**Small extracellular vesicles versus microvesicles from late death-phase CHO-K1 suspension cultures**

CHO-K1 cells were grown in serum-free suspension batch culture in bioreactors and sampled late in the death phase, at about 60% viability. Microvesicles were pelleted at 20,000 g. Small extracellular vesicles, including exosomes, were then pelleted at 100,000 g from the 0.22 µm-filtered supernatant. Dying cells also release apoptotic vesicles and debris into the medium.

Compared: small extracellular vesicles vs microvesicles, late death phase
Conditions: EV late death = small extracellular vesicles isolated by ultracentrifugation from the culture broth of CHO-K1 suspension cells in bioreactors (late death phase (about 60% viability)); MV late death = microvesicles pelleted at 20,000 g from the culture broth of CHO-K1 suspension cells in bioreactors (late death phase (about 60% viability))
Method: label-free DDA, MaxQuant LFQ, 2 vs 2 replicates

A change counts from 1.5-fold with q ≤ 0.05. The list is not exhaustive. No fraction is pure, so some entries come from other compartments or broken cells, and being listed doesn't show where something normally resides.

Of 437 proteins compared, 139 were higher and 117 lower in “EV late death” than in “MV late death”.

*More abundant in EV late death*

| gene | protein name | fold | consistent replicates |
| --- | --- | --- | --- |
| I79_015301 | Nidogen-1 | 60-fold | 2/2 |
| Pxdn | Peroxidasin | 47-fold | 2/2 |
| Clu | Clusterin | 32-fold | 2/2 |
| H671_8g19557 | Protein disulfide-isomerase | 26-fold | 2/2 |
| I79_018113 | Nidogen-1 | 20-fold | 2/2 |
| Emilin1 | EMILIN-1 | 19-fold | 2/2 |
| I79_020269 | EGF-containing fibulin-like extracellular matrix protein 1 | 16-fold | 2/2 |
| Lama5 | Laminin subunit alpha-5 | 15-fold | 2/2 |
| Lamb1 |  | 14-fold | 2/2 |
| I79_004757 | Complement C1q tumor necrosis factor-related protein 1 | 14-fold | 2/2 |
| P4hb | Protein disulfide-isomerase | 11-fold | 2/2 |
| Serpinh1 |  | 9.7-fold | 2/2 |
| I79_017372 | Fibronectin | 7.3-fold | 2/2 |
| Pcolce | Procollagen C-endopeptidase enhancer 1 | 6.9-fold | 2/2 |
| I79_000007 | Inter-alpha-trypsin inhibitor heavy chain H5 | 6.8-fold | 2/2 |
| Col12a1 | Collagen alpha-1(XII) chain | 6.7-fold | 2/2 |
| Calu |  | 5.8-fold | 2/2 |
| Ppib | Peptidyl-prolyl cis-trans isomerase | 5.7-fold | 2/2 |
| I79_007616 | protein disulfide-isomerase | 5.3-fold | 2/2 |
| Ccdc80 | Coiled-coil domain-containing protein 80 | 4.9-fold | 2/2 |
| HSPA5 | Endoplasmic reticulum chaperone BiP | 4.6-fold | 2/2 |
| I79_011363 | High mobility group protein B2 | 4.5-fold | 2/2 |
| Tkt | Transketolase | 4.5-fold | 2/2 |
| Eef2 |  | 4.5-fold | 2/2 |
| I79_022098 | Ferritin | 4.2-fold | 2/2 |
| I79_009616 | Prelamin-A/C | 4.1-fold | 2/2 |
| Cct5 | T-complex protein 1 subunit epsilon | 3.9-fold | 2/2 |
| I79_009786 | T-complex protein 1 subunit alpha | 3.7-fold | 2/2 |
| Tpm4 | Tropomyosin alpha-1 chain-like protein | 3.6-fold | 2/2 |
| Cct3 | T-complex protein 1 subunit gamma | 3.5-fold | 2/2 |
| Cct2 | T-complex protein 1 subunit beta | 3.4-fold | 2/2 |

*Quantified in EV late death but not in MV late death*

| gene | name | replicates detected |
| --- | --- | --- |
| ctsz | Cathepsin Z | 2/2 |
| Lgmn | Legumain | 2/2 |
| Nucb1 | Nucleobindin-1 | 2/2 |
| I79_022367 | Nucleobindin-2 | 2/2 |
| Gaa | Lysosomal alpha-glucosidase | 2/2 |
| I79_017410 | Prosaposin | 2/2 |
| Ctsb | Cathepsin B | 2/2 |
| Igfbp4 | Insulin-like growth factor-binding protein 4 | 2/2 |
| C1s | Calcium-dependent serine proteinase | 2/2 |
| Ctsd | Cathepsin D | 2/2 |
| I79_026091 | Pigment epithelium-derived factor | 2/2 |
| Sema3e | Sema domain, immunoglobulin domain (Ig), short basic domain, secreted, (semaphorin) 3E | 2/2 |
| I79_020974 | Serine protease HTRA1 | 2/2 |
| C1r | Complement C1r subcomponent | 2/2 |
| I79_006816 | Carboxypeptidase | 2/2 |
| I79_008227 | Complement C3 | 2/2 |
| H671_1g2241 | Decorin | 2/2 |
| I79_015800 | Beta-hexosaminidase | 2/2 |
| H671_8g19533 | T-complex protein 1 subunit eta | 2/2 |
| LOC100768693 | Cathepsin L | 2/2 |
| Cct6a | T-complex protein 1 subunit zeta | 2/2 |
| Aga | N(4)-(Beta-N-acetylglucosaminyl)-L-asparaginase | 2/2 |
| I79_007438 | Follistatin-related protein 1 | 2/2 |
| Lipa | Lipase | 2/2 |
| Lgals3bp | Galectin-3-binding protein | 2/2 |
| Sema3b | Semaphorin-3B | 2/2 |
| Pam | Peptidyl-glycine alpha-amidating monooxygenase B | 2/2 |
| Neu1 |  | 2/2 |
| Psmb4 | Proteasome subunit beta | 2/2 |
| I79_003765 | Protein disulfide-isomerase A3 | 2/2 |
| Adgrg1 | Adhesion G-protein coupled receptor G1 | 2/2 |
| Lpl | Lipoprotein lipase | 2/2 |
| Timp1 | Metalloproteinase inhibitor 1 | 2/2 |
| Dctn2 | Dynactin subunit 2 | 2/2 |
| Grn | Progranulin | 2/2 |
| I79_021945 | Pre-mRNA-processing factor 19 | 2/2 |
| Hyou1 |  | 2/2 |
| H671_1g1206 | Olfactomedin-like protein 3 | 2/2 |
| Actr1a | ARP1 actin-related protein 1A, centractin alpha | 2/2 |
| I79_005430 | Alpha-mannosidase | 2/2 |
| H671_1g2631 | Gamma-interferon-inducible lysosomal thiol reductase | 2/2 |
| Plbd2 | Phospholipase B-like | 2/2 |
| I79_022062 | Out at first protein homolog | 2/2 |
| H671_xg20754 | Filamin-A | 2/2 |
| I79_021722 | Tripeptidyl-peptidase 1 | 2/2 |
| Gla | Alpha-galactosidase | 2/2 |
| Psma2 | Proteasome subunit alpha type | 2/2 |
| Stc2 | Stanniocalcin-2 | 2/2 |
| Psma6 | Proteasome subunit alpha type | 2/2 |
| I79_013434 | Endoplasmic reticulum resident protein ERp44 | 2/2 |
| Npc2 | NPC intracellular cholesterol transporter 2 | 2/2 |
| C1qtnf5 | C1q and tumor necrosis factor related protein 5 | 2/2 |
| I79_019630 | Liver carboxylesterase 1 | 2/2 |
| Erp29 | Endoplasmic reticulum resident protein 29 | 2/2 |
| I79_024527 | Pigment epithelium-derived factor | 2/2 |
| Aifm1 | Apoptosis-inducing factor 1, mitochondrial | 2/2 |
| Sfpq |  | 2/2 |
| Dpp7 | Dipeptidyl peptidase 2 | 2/2 |
| Timp2 |  | 2/2 |
| I79_008337 | Peroxiredoxin-2 | 2/2 |
| Sf3b3 | Splicing factor 3B subunit 3 | 2/2 |
| I79_024775 | Calsyntenin-1 | 2/2 |
| Cops7a | COP9 signalosome complex subunit 7a | 2/2 |
| I79_010564 | Microtubule-associated protein 1B | 2/2 |
| Atp6v1b2 | Vacuolar proton pump subunit B | 2/2 |
| Sf3a1 | Splicing factor 3A subunit 1 | 2/2 |
| Fkbp9 | peptidylprolyl isomerase | 2/2 |
| I79_002670 | Cullin-associated NEDD8-dissociated protein 1 | 2/2 |
| Atp6v1a | V-type proton ATPase catalytic subunit A | 2/2 |
| Hspe1 |  | 2/2 |
| Blvrb |  | 2/2 |
| Api5 |  | 2/2 |
| Neo1 |  | 2/2 |
| Pcna | Proliferating cell nuclear antigen | 2/2 |
| I79_005452 | Ganglioside GM2 activator | 2/2 |
| LOC100769505 | Protocadherin 7 | 2/2 |
| I79_006318 | Sulfhydryl oxidase | 2/2 |
| I79_000575 | Renin receptor | 2/2 |
| Scpep1 | Carboxypeptidase | 2/2 |
| Fat1 | FAT atypical cadherin 1 | 2/2 |
| Eif3g | Eukaryotic translation initiation factor 3 subunit G | 2/2 |
| H671_4g13398 | Vitamin K-dependent protein S | 2/2 |
| Nampt |  | 2/2 |
| H671_1g1046 | Semaphorin-3C | 2/2 |
| Txndc5 |  | 2/2 |
| I79_023615 | Procollagen-lysine,2-oxoglutarate 5-dioxygenase 1 | 2/2 |
| Siae | Sialate O-acetylesterase | 2/2 |
| Psmb5 | Proteasome subunit beta | 2/2 |
| Wars1 | Tryptophan--tRNA ligase, cytoplasmic | 2/2 |
| I79_020389 | Spectrin alpha chain, brain | 2/2 |
| Cops8 | COP9 signalosome complex subunit 8 | 2/2 |
| H671_3g9977 | Alpha-mannosidase | 2/2 |
| I79_018191 | 45 kDa calcium-binding protein | 2/2 |
| Ppt1 | Palmitoyl-protein thioesterase 1 | 2/2 |
| I79_007707 | Retinoic acid receptor responder protein 2 | 2/2 |
| Pycr3 | Pyrroline-5-carboxylate reductase 3 | 2/2 |
| Sptbn1 |  | 2/2 |
| Eif4e |  | 2/2 |
| Bmp1 | Metalloendopeptidase | 2/2 |
| Mmp19 | Matrix metalloproteinase-19 | 2/2 |
| Thbs3 | Thrombospondin-3 | 2/2 |
| I79_013440 | Calcitonin gene-related peptide type 1 receptor | 2/2 |
| Qars1 | Glutamine--tRNA ligase | 2/2 |
| Eif3i | Eukaryotic translation initiation factor 3 subunit I | 2/2 |
| Asah1 | Acid ceramidase | 2/2 |
| Cul5 | Cullin-5 | 2/2 |
| Ipo7 | Importin-7 | 2/2 |
| H671_21221 | Glucose-6-phosphate isomerase | 2/2 |

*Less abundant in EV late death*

| gene | name | fold | consistent replicates |
| --- | --- | --- | --- |
| Atp1a1 |  | 78-fold | 2/2 |
| I79_015397 | DNA topoisomerase I | 35-fold | 2/2 |
| ICAM1 | Intercellular adhesion molecule 1 | 30-fold | 2/2 |
| I79_023340 | Amino acid transporter heavy chain SLC3A2 | 26-fold | 2/2 |
| Itgb1 | Integrin beta | 25-fold | 2/2 |
| LOC100752904 | H1.2 linker histone, cluster member | 24-fold | 2/2 |
| Hist2h3b | Histone H3 | 21-fold | 2/2 |
| I79_009191 | Basigin | 18-fold | 2/2 |
| Rpl35 | Large ribosomal subunit protein uL29 | 16-fold | 2/2 |
| I79_021326 | Lactadherin | 14-fold | 2/2 |
| I79_011286 | Microtubule-associated protein | 10-fold | 2/2 |
| H671_3g8828 | Drebrin | 10-fold | 2/2 |
| Phgdh | D-3-phosphoglycerate dehydrogenase | 10-fold | 2/2 |
| Rap1b | small monomeric GTPase | 10-fold | 2/2 |
| Akr1a1 | Aldo-keto reductase family 1 member A1 | 7.6-fold | 2/2 |
| Anxa1 | Annexin | 7.6-fold | 2/2 |
| Hnrnpc | Heterogeneous nuclear ribonucleoprotein C-like 1-like isoform 2 | 7.5-fold | 2/2 |
| Gnb1 | Guanine nucleotide binding protein (G protein), beta 1 | 7.5-fold | 2/2 |
| Rpl23a |  | 7.4-fold | 2/2 |
| I79_007487 | Charged multivesicular body protein 4b | 6.7-fold | 2/2 |
| Rpl8 | Large ribosomal subunit protein uL2 | 6.3-fold | 2/2 |
| Rpl3 | Large ribosomal subunit protein uL3 | 6.1-fold | 2/2 |
| H671_3g8716 | 60S ribosomal protein L13 | 5.7-fold | 2/2 |
| H2afv | Histone H2A | 5.6-fold | 2/2 |
| Anxa6 | Annexin | 5.6-fold | 2/2 |
| H671_3g9664 | Neuroblast differentiation-associated protein AHNAK-like protein | 5.4-fold | 2/2 |
| Ptgfrn |  | 5.4-fold | 2/2 |
| S100a10 | Protein S100-A10 | 5.3-fold | 2/2 |
| Rpl18a | 60S ribosomal protein L18a | 4.7-fold | 2/2 |
| I79_013731 | Myb-binding protein 1A | 4.6-fold | 2/2 |
| Rps3a1 | 40S ribosomal protein S3a | 4.5-fold | 2/2 |
| H671_4g12093 | Large ribosomal subunit protein eL29 | 4.5-fold | 2/2 |

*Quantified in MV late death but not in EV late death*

| gene | protein name | replicates detected |
| --- | --- | --- |
| Tax1bp1 | Tax1-binding protein 1 isoform X1 | 2/2 |
| Eras |  | 2/2 |
| LOC100752547 | Histone H1.0 | 2/2 |
| Anxa5 | Annexin | 2/2 |
| Gm17087 |  | 2/2 |
| I79_006739 | 60S ribosomal protein L4 | 2/2 |
| H671_1g3499 | Lamina-associated polypeptide 2, isoforms beta/delta/epsilon/gamma | 2/2 |
| Gng12 | Guanine nucleotide-binding protein subunit gamma | 2/2 |
| Slc16a1 | Monocarboxylate transporter 1 | 2/2 |
| Rpl27a | Large ribosomal subunit protein uL15 | 2/2 |
| I79_012084 | Serine/arginine repetitive matrix protein 1 | 2/2 |
| Cd36 |  | 2/2 |
| Racgap1 | Rac GTPase-activating protein 1 | 2/2 |
| Eif4g1 |  | 2/2 |
| Itga5 | Integrin alpha-5 | 2/2 |
| Itgav |  | 2/2 |
| Alcam | CD166 antigen | 2/2 |
| Dag1 |  | 2/2 |
| Cd44 |  | 2/2 |
| H671_4g11460 | High mobility group nucleosome-binding domain-containing protein 3 | 2/2 |
| Rpl36a |  | 2/2 |
| Sh3bgrl | SH3 domain-binding glutamic acid-rich-like protein | 2/2 |
| I79_003849 | Amino acid transporter | 2/2 |
| Ssb | Lupus La protein homolog | 2/2 |
| H671_1g3972 | Bone marrow stromal antigen 2 | 2/2 |
| I79_007198 | Thyroid hormone receptor-associated protein 3 | 2/2 |
| Abcf1 | ATP-binding cassette sub-family F member 1 | 2/2 |
| Psip1 | PC4 and SFRS1-interacting protein | 2/2 |
| I79_010126 | Histone H3.1t | 2/2 |
| Q8MHC2 | MHC class I antigen Hm1-C4 | 2/2 |
| Pafah1b3 |  | 2/2 |
| I79_003879 | Core histone macro-H2A.1 | 2/2 |
| Nptn |  | 2/2 |
| Stx4 | Syntaxin-4 | 2/2 |
| Hirip3 | HIRA-interacting protein 3 | 2/2 |
| Epb41l2 | Band 4.1-like protein 2 | 2/2 |
| Rsl1d1 | Ribosomal L1 domain-containing protein 1 | 2/2 |
| H671_1g1705 | Drebrin-like protein | 2/2 |
| I79_022432 | Serine/arginine repetitive matrix protein 2 | 2/2 |
| I79_006060 | Nucleolar RNA helicase 2 | 2/2 |
| I79_001750 | Transient receptor potential cation channel subfamily V member 2 | 2/2 |
| H671_1g3742 | Cornifin-A-like protein | 2/2 |
| LOC100753254 | Glutathione S-transferase | 2/2 |
| Dlg1 |  | 2/2 |
| Cit | Citron Rho-interacting kinase | 2/2 |
| I79_000753 | Sodium/potassium-transporting ATPase subunit beta | 2/2 |
| I79_001515 | Tumor necrosis factor receptor superfamily member 10B | 2/2 |
| I79_022499 | H/ACA ribonucleoprotein complex subunit 2 | 2/2 |
| I79_007934 | Hematological and neurological expressed 1-like protein | 2/2 |
| Vnn1 | Pantetheinase | 2/2 |
| Niban1 | Niban apoptosis regulator 1 | 2/2 |
| Rab35 |  | 2/2 |
| I79_006630 | Guanine nucleotide-binding protein G(i) subunit alpha-2 | 2/2 |
| I79_004785 | Septin-9 | 2/2 |
| Anxa4 | Annexin | 2/2 |
| I79_006097 | Utrophin | 2/2 |
| Psmd12 | 26S proteasome non-ATPase regulatory subunit 12 | 2/2 |
| I79_000655 | Integrin beta | 2/2 |
| H671_5g15167 | Perilipin-4 | 2/2 |
| Gss | Glutathione synthetase | 2/2 |
| Antxr2 |  | 2/2 |
| Kif23 | Kinesin-like protein | 2/2 |
| GNAQ | Guanine nucleotide-binding protein subunit alpha | 2/2 |
| Coro1b | Coronin | 2/2 |
| EIF3A | Eukaryotic translation initiation factor 3 subunit A | 2/2 |
| Cstb | Cystatin-B | 2/2 |
| Cd276 | CD276 antigen | 2/2 |
| I79_011366 | Plasma membrane calcium-transporting ATPase 1 | 2/2 |
| Pdxdc1 | Pyridoxal-dependent decarboxylase domain-containing protein 1 | 2/2 |
| Upar | Urokinase plasminogen activator surface receptor | 2/2 |
| Eif1a |  | 2/2 |
| Ddx3x | RNA helicase | 2/2 |
| Hp1bp3 | Heterochromatin protein 1-binding protein 3 | 2/2 |
| Cttn | Src substrate cortactin | 2/2 |
| Cavin1 | Caveolae associated 1 | 2/2 |
| Slc9a1 | Sodium/hydrogen exchanger | 2/2 |
| Fhl1 |  | 2/2 |
| Glrx | Glutaredoxin-1 | 2/2 |
| I79_023952 | UDP-N-acetylhexosamine pyrophosphorylase-like protein 1 | 2/2 |
| H671_20914 | Calpain small subunit 1-like protein | 2/2 |
| I79_004170 | Splicing factor, arginine/serine-rich 4 | 2/2 |
| Slc44a2 | Choline transporter-like protein | 2/2 |
| Pacsin2 |  | 2/2 |
| I79_006898 | Uncharacterized protein KIAA1522 | 2/2 |
| Eif2a | Eukaryotic translation initiation factor 2A | 2/2 |

The small-vesicle pellet is richer in ER lumenal chaperones (protein disulfide-isomerases, BiP, cyclophilin B, calumenin), lysosomal hydrolases (cathepsins B, D and Z, legumain) and extracellular matrix. The microvesicles are richer in plasma-membrane proteins (Na/K-ATPase alpha-1, ICAM1, integrin beta, basigin, SLC3A2), histones and ribosomal proteins. At this stage the small-vesicle pellet shares many proteins with the soluble medium fraction, so part of the difference may reflect co-pelleted soluble or aggregated protein from dying cells rather than vesicle cargo.